== rsbW Serine-protein kinase RsbW, Staphylococcus aureus ==

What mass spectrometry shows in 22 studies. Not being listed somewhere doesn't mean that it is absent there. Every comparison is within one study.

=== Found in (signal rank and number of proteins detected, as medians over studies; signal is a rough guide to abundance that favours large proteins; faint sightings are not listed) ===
• cultured cells  rank 320 of 1300 (21 studies, middle half 270 to 420)

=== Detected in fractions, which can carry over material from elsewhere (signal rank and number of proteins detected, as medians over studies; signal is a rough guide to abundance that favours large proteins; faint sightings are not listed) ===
• cultured cells, culture medium  rank 340 of 1400 (1 study)

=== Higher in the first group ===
• Staphylococcus aureus NCTC 8325 cells grown in B medium; sorafenib-resistant isolate (1st) vs wild type: 1.7-fold (n=4)
• Staphylococcus aureus NCTC 8325 cells grown in B medium; sorafenib-resistant isolate (2nd) vs wild type: 1.7-fold (n=4)
• Staphylococcus aureus USA300 JE2 transposon mutants grown overnight in Todd Hewitt broth; Stk1 (pknB) disruption vs control sdrE disruption: 1.6-fold (n=4)

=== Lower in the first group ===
• Staphylococcus aureus strain BPH2819 cultured cells; pooled human serum (2 h) vs RPMI 1640 medium (2 h): 1.6-fold (n=6)
• Staphylococcus aureus USA300 JE2 strains grown in Mueller-Hinton broth; monensin-resistant mutant 2 vs susceptible parent strain: 1.9-fold (n=2)
• Staphylococcus aureus USA300 JE2 strains grown in Mueller-Hinton broth; monensin-resistant mutant 3 vs susceptible parent strain: 1.3-fold (n=2)
• Staphylococcus aureus USA300 JE2 strains grown in Mueller-Hinton broth; monensin-resistant mutant 4 vs susceptible parent strain: 2-fold (n=2)
• Staphylococcus aureus USA300 Lac (JE2) cells; 6 µM L15 (5 h) vs DMSO: 2-fold (n=4)